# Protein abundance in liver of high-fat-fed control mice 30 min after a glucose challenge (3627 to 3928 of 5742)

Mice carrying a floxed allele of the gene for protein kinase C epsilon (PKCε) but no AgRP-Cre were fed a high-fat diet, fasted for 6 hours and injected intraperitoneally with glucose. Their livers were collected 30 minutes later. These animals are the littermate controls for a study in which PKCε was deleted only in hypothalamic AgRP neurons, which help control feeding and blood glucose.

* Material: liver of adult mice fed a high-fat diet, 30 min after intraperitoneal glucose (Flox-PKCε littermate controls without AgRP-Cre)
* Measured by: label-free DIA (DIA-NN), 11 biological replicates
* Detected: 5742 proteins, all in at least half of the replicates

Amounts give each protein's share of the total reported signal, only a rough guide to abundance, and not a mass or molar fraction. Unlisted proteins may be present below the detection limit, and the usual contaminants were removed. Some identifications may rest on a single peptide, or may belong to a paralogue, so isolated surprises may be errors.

| rank | gene name | protein | share (ppm) | seen in |
| --- | --- | --- | --- | --- |
| 3627 | Znrf2 | E3 ubiquitin-protein ligase ZNRF2 | 10 | 10/11 |
| 3628 | Zzef1 | Zinc finger ZZ-type and EF-hand domain-containing protein 1 | 10 | 10/11 |
| 3629 | Siae | Sialate O-acetylesterase | 10 | 9/11 |
| 3630 | Rrs1 | Ribosome biogenesis regulatory protein homolog | 10 | 9/11 |
| 3631 | Wdtc1 | WD and tetratricopeptide repeats protein 1 | 10 | 10/11 |
| 3632 | Lsm2 | U6 snRNA-associated Sm-like protein LSm2 | 10 | 9/11 |
| 3633 | Wdr11 | WD repeat-containing protein 11 | 10 | 8/11 |
| 3634 | Rmnd1 | Required for meiotic nuclear division protein 1 homolog | 10 | 9/11 |
| 3635 | Prkaa1 | 5'-AMP-activated protein kinase catalytic subunit alpha-1 | 10 | 11/11 |
| 3636 | Tfrc | Transferrin receptor protein 1 | 10 | 9/11 |
| 3637 | Smim12 | Small integral membrane protein 12 | 10 | 8/11 |
| 3638 | Abcg5 | ATP-binding cassette sub-family G member 5 | 10 | 10/11 |
| 3639 | Pgm2l1 | Glucose 1,6-bisphosphate synthase | 10 | 8/11 |
| 3640 | Mtfr1 | Mitochondrial fission regulator 1 | 10 | 8/11 |
| 3641 | Ckap4 | Cytoskeleton-associated protein 4 | 10 | 10/11 |
| 3642 | Atpaf1 | ATP synthase mitochondrial F1 complex assembly factor 1 | 10 | 9/11 |
| 3643 | Smarca2 | SWI/SNF-related matrix-associated actin-dependent regulator of chromatin subfamily A member 2 | 10 | 9/11 |
| 3644 | Ubac1 | Ubiquitin-associated domain-containing protein 1 | 10 | 10/11 |
| 3645 | Snx24 | Sorting nexin-24 | 10 | 11/11 |
| 3646 | Lrrc57 | Leucine-rich repeat-containing protein 57 | 10 | 8/11 |
| 3647 | 5730455P16Rik |  | 10 | 10/11 |
| 3648 | Trim14 | Tripartite motif-containing protein 14 | 10 | 8/11 |
| 3649 | Hsbp1 | Heat shock factor-binding protein 1 | 10 | 9/11 |
| 3650 | Trmt2a | tRNA (uracil-5-)-methyltransferase homolog A | 10 | 10/11 |
| 3651 | Polr2b | DNA-directed RNA polymerase II subunit RPB2 | 10 | 10/11 |
| 3652 | Brawnin |  | 10 | 9/11 |
| 3653 | Pck2 | Phosphoenolpyruvate carboxykinase [GTP], mitochondrial | 10 | 9/11 |
| 3654 | Mtrex | Exosome RNA helicase MTR4 | 10 | 10/11 |
| 3655 | Pxk | PX domain-containing protein kinase-like protein | 10 | 9/11 |
| 3656 | Gnl1 | Guanine nucleotide-binding protein-like 1 | 10 | 10/11 |
| 3657 | Rap2a | Ras-related protein Rap-2a | 10 | 10/11 |
| 3658 | Smarcb1 | SWI/SNF-related matrix-associated actin-dependent regulator of chromatin subfamily B member 1 | 10 | 11/11 |
| 3659 | Rimoc1 | RAB7A-interacting MON1-CCZ1 complex subunit 1 | 10 | 10/11 |
| 3660 | AI182371 | AI182371 protein | 10 | 11/11 |
| 3661 | Tor1b | Torsin-1B | 10 | 8/11 |
| 3662 | Frrs1 |  | 10 | 7/11 |
| 3663 | Triobp | TRIO and F-actin-binding protein | 10 | 9/11 |
| 3664 | Tmem106b | Transmembrane protein 106B | 10 | 9/11 |
| 3665 | Fcsk | L-fucose kinase | 10 | 9/11 |
| 3666 | Dctpp1 | dCTP pyrophosphatase 1 | 10 | 10/11 |
| 3667 | Map1lc3b | Microtubule-associated protein 1 light chain 3 beta | 10 | 11/11 |
| 3668 | Csnk1d | Casein kinase I isoform delta | 10 | 9/11 |
| 3669 | Bloc1s1 | Biogenesis of lysosome-related organelles complex 1 subunit 1 | 10 | 10/11 |
| 3670 | Hk1 | Hexokinase-1 | 10 | 10/11 |
| 3671 | Arih2 | E3 ubiquitin-protein ligase ARIH2 | 10 | 8/11 |
| 3672 | C1rl | Complement C1r subcomponent-like protein | 10 | 10/11 |
| 3673 | Slc12a7 | Solute carrier family 12 member 7 | 10 | 8/11 |
| 3674 | Vps16 | Vacuolar protein sorting-associated protein 16 homolog | 10 | 9/11 |
| 3675 | Slc30a1 | Proton-coupled zinc antiporter SLC30A1 | 10 | 8/11 |
| 3676 | Reps1 | RalBP1-associated Eps domain-containing protein 1 | 10 | 10/11 |
| 3677 | Wrnip1 | ATPase WRNIP1 | 10 | 8/11 |
| 3678 | Wdr5 | WD repeat-containing protein 5 | 10 | 10/11 |
| 3679 | Chchd6 | MICOS complex subunit Mic25 | 10 | 11/11 |
| 3680 | Mid1ip1 | Mid1-interacting protein 1 | 10 | 10/11 |
| 3681 | Cnpy4 | Protein canopy homolog 4 | 10 | 11/11 |
| 3682 | Enoph1 | Enolase-phosphatase E1 | 10 | 10/11 |
| 3683 | 0610012G03Rik |  | 10 | 9/11 |
| 3684 | Washc3 | WASH complex subunit 3 | 10 | 9/11 |
| 3685 | Chm | Rab proteins geranylgeranyltransferase component A 1 | 10 | 11/11 |
| 3686 | Chrne | Acetylcholine receptor subunit epsilon | 10 | 9/11 |
| 3687 | Xpot | Exportin-T | 10 | 10/11 |
| 3688 | Ocln | Occludin | 10 | 8/11 |
| 3689 | Ptk2 | Focal adhesion kinase 1 | 10 | 11/11 |
| 3690 | Ablim3 | Actin-binding LIM protein 3 | 10 | 9/11 |
| 3691 | Masp1 | Mannan-binding lectin serine protease 1 | 10 | 9/11 |
| 3692 | Dpysl3 | Dihydropyrimidinase-related protein 3 | 9.9 | 9/11 |
| 3693 | Klhdc7a | Kelch domain-containing protein 7A | 9.9 | 10/11 |
| 3694 | Csrp2 | Cysteine and glycine-rich protein 2 | 9.9 | 10/11 |
| 3695 | Oard1 | ADP-ribose glycohydrolase OARD1 | 9.9 | 10/11 |
| 3696 | Wdr26 | WD repeat-containing protein 26 | 9.9 | 9/11 |
| 3697 | Hnrnph3 |  | 9.9 | 11/11 |
| 3698 | Susd2 | Sushi domain-containing protein 2 | 9.9 | 9/11 |
| 3699 | Mrpl3 | Large ribosomal subunit protein uL3m | 9.9 | 9/11 |
| 3700 | Mrps11 | Small ribosomal subunit protein uS11m | 9.9 | 10/11 |
| 3701 | Ascc3 | Activating signal cointegrator 1 complex subunit 3 | 9.9 | 9/11 |
| 3702 | Arhgap23 | Rho GTPase-activating protein 23 | 9.9 | 8/11 |
| 3703 | Arhgap35 | Rho GTPase-activating protein 35 | 9.9 | 11/11 |
| 3704 | Spast | Spastin | 9.9 | 9/11 |
| 3705 | Sh3gl1 | Endophilin-A2 | 9.9 | 10/11 |
| 3706 | Cul4b | Cullin-4B | 9.9 | 11/11 |
| 3707 | Mprip | Myosin phosphatase Rho-interacting protein | 9.9 | 9/11 |
| 3708 | Jak1 | Tyrosine-protein kinase JAK1 | 9.9 | 10/11 |
| 3709 | Cntrl | Centriolin | 9.9 | 8/11 |
| 3710 | Prox1 | Prospero homeobox protein 1 | 9.9 | 10/11 |
| 3711 | Eif1 | Eukaryotic translation initiation factor 1 | 9.8 | 11/11 |
| 3712 | Nup155 | Nuclear pore complex protein Nup155 | 9.8 | 11/11 |
| 3713 | Akr1b8 | Aldose reductase-related protein 2 | 9.8 | 10/11 |
| 3714 | Tmprss9 | Transmembrane protease serine 9 | 9.8 | 9/11 |
| 3715 | Cd151 | CD151 antigen | 9.8 | 11/11 |
| 3716 | Slc25a46 | Mitochondrial outer membrane protein SLC25A46 | 9.8 | 9/11 |
| 3717 | Trip10 | Cdc42-interacting protein 4 | 9.8 | 8/11 |
| 3718 | Pdp2 | [Pyruvate dehydrogenase [acetyl-transferring]]-phosphatase 2, mitochondrial | 9.8 | 11/11 |
| 3719 | Unc45a | Protein unc-45 homolog A | 9.8 | 9/11 |
| 3720 | Bcas3 | BCAS3 microtubule associated cell migration factor | 9.8 | 9/11 |
| 3721 | Rhod | Rho-related GTP-binding protein RhoD | 9.8 | 10/11 |
| 3722 | Ppp1r21 | Protein phosphatase 1 regulatory subunit 21 | 9.8 | 10/11 |
| 3723 | Serhl | Serine hydrolase-like protein | 9.8 | 11/11 |
| 3724 | Uprt | Uracil phosphoribosyltransferase homolog | 9.7 | 8/11 |
| 3725 | Dpep1 | Dipeptidase 1 | 9.7 | 11/11 |
| 3726 | Rcn3 | Reticulocalbin-3 | 9.7 | 10/11 |
| 3727 | Pars2 | Probable proline--tRNA ligase, mitochondrial | 9.7 | 8/11 |
| 3728 | Prpf38b | Pre-mRNA-splicing factor 38B | 9.7 | 9/11 |
| 3729 | Tapt1 | Transmembrane anterior posterior transformation protein 1 | 9.7 | 9/11 |
| 3730 | Ifi203 | Interferon-activable protein 203 | 9.7 | 6/11 |
| 3731 | Fbxo7 | F-box only protein 7 | 9.7 | 9/11 |
| 3732 | Aak1 | AP2-associated protein kinase 1 | 9.7 | 8/11 |
| 3733 | Chd4 | Chromodomain-helicase-DNA-binding protein 4 | 9.7 | 11/11 |
| 3734 | Bnip3l | BCL2/adenovirus E1B 19 kDa protein-interacting protein 3-like | 9.7 | 11/11 |
| 3735 | Ccdc90b | Coiled-coil domain-containing protein 90B, mitochondrial | 9.6 | 10/11 |
| 3736 | Ahcyl2 | Putative adenosylhomocysteinase 3 | 9.6 | 10/11 |
| 3737 | Ptprf | Receptor-type tyrosine-protein phosphatase F | 9.6 | 8/11 |
| 3738 | Trmt10c | tRNA methyltransferase 10 homolog C | 9.6 | 9/11 |
| 3739 | Msr1 | Macrophage scavenger receptor types I and II | 9.6 | 9/11 |
| 3740 | Thoc6 | THO complex subunit 6 homolog | 9.5 | 10/11 |
| 3741 | Agfg1 | Arf-GAP domain and FG repeat-containing protein 1 | 9.5 | 10/11 |
| 3742 | Mphosph10 | U3 small nucleolar ribonucleoprotein protein MPP10 | 9.5 | 9/11 |
| 3743 | Upp1 | Uridine phosphorylase 1 | 9.5 | 9/11 |
| 3744 | Dctn4 | Dynactin subunit 4 | 9.5 | 11/11 |
| 3745 | Limd1 | LIM domain-containing protein 1 | 9.5 | 9/11 |
| 3746 | Qsox1 | Sulfhydryl oxidase 1 | 9.5 | 8/11 |
| 3747 | Ap1g2 | AP-1 complex subunit gamma-like 2 | 9.5 | 7/11 |
| 3748 | Ranbp3 | Ran-binding protein 3 | 9.5 | 10/11 |
| 3749 | Fbxw10 | F-box/WD repeat-containing protein 10 | 9.5 | 7/11 |
| 3750 | Wdr13 | WD repeat-containing protein 13 | 9.5 | 10/11 |
| 3751 | Pygm | Glycogen phosphorylase, muscle form | 9.5 | 8/11 |
| 3752 | Ncald | Neurocalcin-delta | 9.5 | 8/11 |
| 3753 | Selenot | Thioredoxin reductase-like selenoprotein T | 9.4 | 11/11 |
| 3754 | Pde3b | cGMP-inhibited 3',5'-cyclic phosphodiesterase 3B | 9.4 | 10/11 |
| 3755 | Ccdc167 | Coiled-coil domain-containing protein 167 | 9.4 | 8/11 |
| 3756 | Cbr3 | Carbonyl reductase [NADPH] 3 | 9.4 | 11/11 |
| 3757 | Lxn | Latexin | 9.4 | 9/11 |
| 3758 | Dnajc22 | DnaJ homolog subfamily C member 22 | 9.4 | 10/11 |
| 3759 | Dguok | Deoxyguanosine kinase, mitochondrial | 9.4 | 8/11 |
| 3760 | Cfhr2 |  | 9.4 | 8/11 |
| 3761 | Nhlrc3 | NHL repeat-containing protein 3 | 9.4 | 10/11 |
| 3762 | Paxbp1 | PAX3- and PAX7-binding protein 1 | 9.3 | 8/11 |
| 3763 | Cpsf2 | Cleavage and polyadenylation specificity factor subunit 2 | 9.3 | 9/11 |
| 3764 | Abhd4 | (Lyso)-N-acylphosphatidylethanolamine lipase | 9.3 | 11/11 |
| 3765 | Cyp2ab1 |  | 9.3 | 10/11 |
| 3766 | Cmtm8 | CKLF-like MARVEL transmembrane domain-containing protein 8 | 9.3 | 6/11 |
| 3767 | Thoc1 | THO complex subunit 1 | 9.3 | 10/11 |
| 3768 | Rdh10 | Retinol dehydrogenase 10 | 9.2 | 9/11 |
| 3769 | Fmo4 | Dimethylaniline monooxygenase [N-oxide-forming] 4 | 9.2 | 9/11 |
| 3770 | Ppp1cc | Serine/threonine-protein phosphatase PP1-gamma catalytic subunit | 9.2 | 7/11 |
| 3771 | Cav1 | Caveolin-1 | 9.2 | 11/11 |
| 3772 | Mrfap1 | MORF4 family-associated protein 1 | 9.2 | 8/11 |
| 3773 | Nudt16l1 | Tudor-interacting repair regulator protein | 9.2 | 8/11 |
| 3774 | Acot11 | Acyl-coenzyme A thioesterase 11 | 9.2 | 11/11 |
| 3775 | Armc10 | Armadillo repeat-containing protein 10 | 9.2 | 10/11 |
| 3776 | Prkca | Protein kinase C alpha type | 9.2 | 9/11 |
| 3777 | Vti1a | Vesicle transport through interaction with t-SNAREs homolog 1A | 9.2 | 9/11 |
| 3778 | Rnf13 | E3 ubiquitin-protein ligase RNF13 | 9.2 | 8/11 |
| 3779 | Vps26c | Vacuolar protein sorting-associated protein 26C | 9.2 | 8/11 |
| 3780 | Tfb1m | Dimethyladenosine transferase 1, mitochondrial | 9.2 | 9/11 |
| 3781 | Cpsf3 | Cleavage and polyadenylation specificity factor subunit 3 | 9.2 | 9/11 |
| 3782 | Ncbp1 | Nuclear cap-binding protein subunit 1 | 9.2 | 10/11 |
| 3783 | Zhx3 | Zinc fingers and homeoboxes protein 3 | 9.2 | 10/11 |
| 3784 | Stard4 | StAR-related lipid transfer protein 4 | 9.2 | 9/11 |
| 3785 | Vars2 | Valine--tRNA ligase, mitochondrial | 9.2 | 9/11 |
| 3786 | Znfx1 | NFX1-type zinc finger-containing protein 1 | 9.1 | 11/11 |
| 3787 | Tmem53 | Transmembrane protein 53 | 9.1 | 8/11 |
| 3788 | Phldb2 | Pleckstrin homology-like domain family B member 2 | 9.1 | 9/11 |
| 3789 | Itprid2 | Protein ITPRID2 | 9.1 | 10/11 |
| 3790 | Wdr48 | WD repeat-containing protein 48 | 9.1 | 9/11 |
| 3791 | Ndufaf6 | NADH dehydrogenase (ubiquinone) complex I, assembly factor 6 | 9.1 | 9/11 |
| 3792 | Rabif | Guanine nucleotide exchange factor MSS4 | 9.1 | 9/11 |
| 3793 | Clptm1l | Lipid scramblase CLPTM1L | 9.1 | 10/11 |
| 3794 | Sbf1 | Myotubularin-related protein 5 | 9.1 | 8/11 |
| 3795 | Vps50 | Syndetin | 9.1 | 8/11 |
| 3796 | Trim46 | Tripartite motif-containing protein 46 | 9.1 | 8/11 |
| 3797 | Necab1 | N-terminal EF-hand calcium-binding protein 1 | 9.1 | 9/11 |
| 3798 | Bloc1s3 | Biogenesis of lysosome-related organelles complex 1 subunit 3 | 9.1 | 8/11 |
| 3799 | Grcc10 | Protein C10 | 9.1 | 9/11 |
| 3800 | Uqcc2 | Ubiquinol-cytochrome c reductase complex assembly factor 2 | 9.1 | 8/11 |
| 3801 | Sympk | Symplekin | 9 | 8/11 |
| 3802 | Fcer1g | High affinity immunoglobulin epsilon receptor subunit gamma | 9 | 9/11 |
| 3803 | Mrps18a | Large ribosomal subunit protein mL66 | 9 | 9/11 |
| 3804 | Frk | Tyrosine-protein kinase FRK | 9 | 6/11 |
| 3805 | Plcb3 | 1-phosphatidylinositol 4,5-bisphosphate phosphodiesterase beta-3 | 9 | 9/11 |
| 3806 | Exoc5 | Exocyst complex component 5 | 9 | 9/11 |
| 3807 | Thy1 | Thy-1 membrane glycoprotein | 9 | 9/11 |
| 3808 | Inf2 | Inverted formin-2 | 9 | 8/11 |
| 3809 | Fas | Tumor necrosis factor receptor superfamily member 6 | 9 | 8/11 |
| 3810 | Gcc1 | GRIP and coiled-coil domain-containing protein 1 | 9 | 9/11 |
| 3811 | Bag5 | BAG family molecular chaperone regulator 5 | 9 | 9/11 |
| 3812 | Cenpb | Major centromere autoantigen B | 8.9 | 10/11 |
| 3813 | St6gal1 | Beta-galactoside alpha-2,6-sialyltransferase 1 | 8.9 | 10/11 |
| 3814 | Naaladl2 |  | 8.9 | 9/11 |
| 3815 | Retreg2 | Reticulophagy regulator 2 | 8.9 | 8/11 |
| 3816 | Sart1 | U4/U6.U5 tri-snRNP-associated protein 1 | 8.9 | 11/11 |
| 3817 | Rilp | Rab-interacting lysosomal protein | 8.9 | 9/11 |
| 3818 | Washc1 | WASH complex subunit 1 | 8.9 | 9/11 |
| 3819 | Igkv5-39 |  | 8.9 | 7/11 |
| 3820 | Zc3h4 | Zinc finger CCCH domain-containing protein 4 | 8.9 | 10/11 |
| 3821 | Apol9b |  | 8.9 | 8/11 |
| 3822 | Pes1 | Pescadillo homolog | 8.9 | 10/11 |
| 3823 | Hck | Tyrosine-protein kinase HCK | 8.8 | 8/11 |
| 3824 | Ppp4r2 | Serine/threonine-protein phosphatase 4 regulatory subunit 2 | 8.8 | 10/11 |
| 3825 | Supt5h | Transcription elongation factor SPT5 | 8.8 | 9/11 |
| 3826 | Bloc1s4 | Biogenesis of lysosome-related organelles complex 1 subunit 4 | 8.8 | 10/11 |
| 3827 | Cnot3 | CCR4-NOT transcription complex subunit 3 | 8.8 | 8/11 |
| 3828 | Arhgap42 | Rho GTPase-activating protein 42 | 8.8 | 8/11 |
| 3829 | Scamp4 | Secretory carrier-associated membrane protein 4 | 8.8 | 8/11 |
| 3830 | Gsk3b | Glycogen synthase kinase-3 beta | 8.8 | 10/11 |
| 3831 | Igkv10-95 |  | 8.8 | 6/11 |
| 3832 | Plvap | Plasmalemma vesicle-associated protein | 8.7 | 8/11 |
| 3833 | Naa30 | N-alpha-acetyltransferase 30 | 8.7 | 9/11 |
| 3834 | Fars2 | Phenylalanine--tRNA ligase, mitochondrial | 8.7 | 9/11 |
| 3835 | Rusf1 | RUS family member 1 | 8.7 | 10/11 |
| 3836 | B3gat3 | Galactosylgalactosylxylosylprotein 3-beta-glucuronosyltransferase 3 | 8.7 | 8/11 |
| 3837 | Tbc1d8b | TBC1 domain family member 8B | 8.7 | 9/11 |
| 3838 | Gatc | Glutamyl-tRNA(Gln) amidotransferase subunit C, mitochondrial | 8.7 | 8/11 |
| 3839 | Pvalb | Parvalbumin alpha | 8.7 | 7/11 |
| 3840 | Nfyc | Nuclear transcription factor Y subunit gamma | 8.7 | 9/11 |
| 3841 | Vcpip1 | Deubiquitinating protein VCPIP1 | 8.7 | 10/11 |
| 3842 | Ifitm2 | Interferon-induced transmembrane protein 2 | 8.7 | 10/11 |
| 3843 | Cog6 | Conserved oligomeric Golgi complex subunit 6 | 8.7 | 9/11 |
| 3844 | Rtf2 | Replication termination factor 2 | 8.7 | 11/11 |
| 3845 | Dolpp1 | Dolichyldiphosphatase 1 | 8.7 | 8/11 |
| 3846 | Smarcc2 | SWI/SNF complex subunit SMARCC2 | 8.7 | 9/11 |
| 3847 | Trim32 | E3 ubiquitin-protein ligase TRIM32 | 8.7 | 8/11 |
| 3848 | Mrpl48 | Large ribosomal subunit protein mL48 | 8.7 | 9/11 |
| 3849 | Nasp | Nuclear autoantigenic sperm protein | 8.7 | 9/11 |
| 3850 | Exoc3 | Exocyst complex component 3 | 8.6 | 8/11 |
| 3851 | Xaf1 | XIAP-associated factor 1 | 8.6 | 8/11 |
| 3852 | Rabgap1l | Rab GTPase-activating protein 1-like | 8.6 | 10/11 |
| 3853 | Ppfibp1 | Liprin-beta-1 | 8.6 | 10/11 |
| 3854 | Bcs1l | Mitochondrial chaperone BCS1 | 8.6 | 9/11 |
| 3855 | Bmp2k | BMP-2-inducible protein kinase | 8.6 | 9/11 |
| 3856 | Ppp3r1 | Calcineurin subunit B type 1 | 8.6 | 10/11 |
| 3857 | Rps6kb2 | Ribosomal protein S6 kinase beta-2 | 8.6 | 8/11 |
| 3858 | Arl6 | ADP-ribosylation factor-like protein 6 | 8.6 | 10/11 |
| 3859 | Ly6g2 |  | 8.6 | 10/11 |
| 3860 | Ubxn7 | UBX domain-containing protein 7 | 8.6 | 9/11 |
| 3861 | Map2k6 | Dual specificity mitogen-activated protein kinase kinase 6 | 8.6 | 9/11 |
| 3862 | Aamdc | Mth938 domain-containing protein | 8.6 | 11/11 |
| 3863 | Lig1 | DNA ligase 1 | 8.6 | 8/11 |
| 3864 | Tns3 | Tensin-3 | 8.6 | 10/11 |
| 3865 | Gbp2 | Guanylate-binding protein 2 | 8.5 | 9/11 |
| 3866 | Cpsf7 | Cleavage and polyadenylation specificity factor subunit 7 | 8.5 | 10/11 |
| 3867 | Nup43 | Nucleoporin Nup43 | 8.5 | 10/11 |
| 3868 | Plpp6 | Polyisoprenoid diphosphate/phosphate phosphohydrolase PLPP6 | 8.5 | 9/11 |
| 3869 | Slc25a32 | Solute carrier family 25 member 32 | 8.4 | 10/11 |
| 3870 | Cog2 | Conserved oligomeric Golgi complex subunit 2 | 8.4 | 8/11 |
| 3871 | Rfc2 | Replication factor C subunit 2 | 8.4 | 9/11 |
| 3872 | Galns | N-acetylgalactosamine-6-sulfatase | 8.4 | 9/11 |
| 3873 | Reep3 | Receptor expression-enhancing protein 3 | 8.4 | 11/11 |
| 3874 | Znf330 | Zinc finger protein 330 | 8.4 | 10/11 |
| 3875 | Ppp4r1 | Serine/threonine-protein phosphatase 4 regulatory subunit 1 | 8.4 | 10/11 |
| 3876 | Fam83h | Protein FAM83H | 8.4 | 10/11 |
| 3877 | Mtm1 | Myotubularin | 8.4 | 9/11 |
| 3878 | Hip1r | Huntingtin-interacting protein 1-related protein | 8.4 | 8/11 |
| 3879 | Erlec1 | Endoplasmic reticulum lectin 1 | 8.4 | 8/11 |
| 3880 | Cog7 | Conserved oligomeric Golgi complex subunit 7 | 8.4 | 9/11 |
| 3881 | Gripap1 | GRIP1-associated protein 1 | 8.4 | 9/11 |
| 3882 | Cnot10 | CCR4-NOT transcription complex subunit 10 | 8.4 | 9/11 |
| 3883 | Slc30a9 | Proton-coupled zinc antiporter SLC30A9, mitochondrial | 8.3 | 8/11 |
| 3884 | Pnkd | Probable thioesterase PNKD | 8.3 | 11/11 |
| 3885 | Clec2d | C-type lectin domain family 2 member D | 8.3 | 9/11 |
| 3886 | Yif1b | Protein YIF1B | 8.3 | 9/11 |
| 3887 | Golga3 | Golgin subfamily A member 3 | 8.3 | 8/11 |
| 3888 | Trappc2l | Trafficking protein particle complex subunit 2-like protein | 8.3 | 9/11 |
| 3889 | Fam32a | Protein FAM32A | 8.3 | 9/11 |
| 3890 | Mrpl57 | Large ribosomal subunit protein mL63 | 8.3 | 8/11 |
| 3891 | Slc35f6 | Solute carrier family 35 member F6 | 8.3 | 10/11 |
| 3892 | Lpin1 | Phosphatidate phosphatase LPIN1 | 8.3 | 9/11 |
| 3893 | Ccz1 | Vacuolar fusion protein CCZ1 homolog | 8.3 | 9/11 |
| 3894 | Cmc1 | COX assembly mitochondrial protein homolog | 8.3 | 10/11 |
| 3895 | Wdr43 | WD repeat-containing protein 43 | 8.3 | 9/11 |
| 3896 | Slc35b2 | Adenosine 3'-phospho 5'-phosphosulfate transporter 1 | 8.3 | 9/11 |
| 3897 | Fyco1 | FYVE and coiled-coil domain-containing protein 1 | 8.3 | 8/11 |
| 3898 | Ddhd2 | Triacylglycerol hydrolase DDHD2 | 8.3 | 11/11 |
| 3899 | Ifi204 | Interferon-activable protein 204 | 8.3 | 9/11 |
| 3900 | Zfand2b | AN1-type zinc finger protein 2B | 8.3 | 8/11 |
| 3901 | Rpf2 | Ribosome production factor 2 homolog | 8.2 | 9/11 |
| 3902 | Hdac6 | Protein deacetylase HDAC6 | 8.2 | 10/11 |
| 3903 | Mfsd3 | Major facilitator superfamily domain-containing protein 3 | 8.2 | 9/11 |
| 3904 | Pik3r4 | Phosphoinositide 3-kinase regulatory subunit 4 | 8.2 | 11/11 |
| 3905 | Slc4a1ap |  | 8.2 | 10/11 |
| 3906 | Dpagt1 | UDP-N-acetylglucosamine--dolichyl-phosphate N-acetylglucosaminephosphotransferase | 8.2 | 8/11 |
| 3907 | Xpo5 | Exportin-5 | 8.2 | 9/11 |
| 3908 | Bin2 | Bridging integrator 2 | 8.2 | 9/11 |
| 3909 | Tnpo3 | Transportin-3 | 8.2 | 10/11 |
| 3910 | Stam2 | Signal transducing adapter molecule 2 | 8.2 | 9/11 |
| 3911 | Nup88 | Nuclear pore complex protein Nup88 | 8.2 | 10/11 |
| 3912 | Zfyve19 | Abscission/NoCut checkpoint regulator | 8.2 | 9/11 |
| 3913 | Rras2 | Ras-related protein R-Ras2 | 8.1 | 9/11 |
| 3914 | Mlx | Max-like protein X | 8.1 | 10/11 |
| 3915 | Sdhaf1 | Succinate dehydrogenase assembly factor 1, mitochondrial | 8.1 | 9/11 |
| 3916 | Ptpn23 | Tyrosine-protein phosphatase non-receptor type 23 | 8.1 | 8/11 |
| 3917 | Llgl2 | LLGL scribble cell polarity complex component 2 | 8.1 | 8/11 |
| 3918 | Rbm22 | Pre-mRNA-splicing factor RBM22 | 8.1 | 9/11 |
| 3919 | Sumf1 | Formylglycine-generating enzyme | 8.1 | 9/11 |
| 3920 | Myorg | Myogenesis-regulating glycosidase | 8.1 | 9/11 |
| 3921 | Tbc1d13 | TBC1 domain family member 13 | 8.1 | 9/11 |
| 3922 | Trappc5 | Trafficking protein particle complex subunit 5 | 8.1 | 9/11 |
| 3923 | Thoc2 | THO complex subunit 2 | 8.1 | 10/11 |
| 3924 | Gpaa1 | GPI-anchor transamidase component GPAA1 | 8.1 | 9/11 |
| 3925 | Ptprk | Receptor-type tyrosine-protein phosphatase kappa | 8.1 | 9/11 |
| 3926 | Rock2 | Rho-associated protein kinase 2 | 8.1 | 8/11 |
| 3927 | Mrtfb | Myocardin-related transcription factor B | 8.1 | 9/11 |
| 3928 | Papss1 | Bifunctional 3'-phosphoadenosine 5'-phosphosulfate synthase 1 | 8 | 8/11 |